Os01g0598600 protein (Os01g0598600), Oryza sativa

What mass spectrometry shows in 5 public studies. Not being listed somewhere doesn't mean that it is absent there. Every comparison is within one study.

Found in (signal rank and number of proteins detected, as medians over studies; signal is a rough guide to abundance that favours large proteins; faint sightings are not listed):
* seed | #880 of 6000 (1 study)
* cultured cells | #620 of 1900 (1 study)
* shoot | #2300 of 4300 (1 study)
* shoot (Oryza sativa with Rhizoctonia solani) | #2700 of 4300 (1 study)
* leaf | #3800 of 7500 (3 studies, 2400 to 4100)

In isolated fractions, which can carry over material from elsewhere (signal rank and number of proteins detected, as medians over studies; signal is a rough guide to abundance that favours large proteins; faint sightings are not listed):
* shoot, extracellular vesicles | #920 of 3900 (1 study)

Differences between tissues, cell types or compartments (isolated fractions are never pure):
* seed vs leaf — Oryza sativa — 3.9x higher (n=3)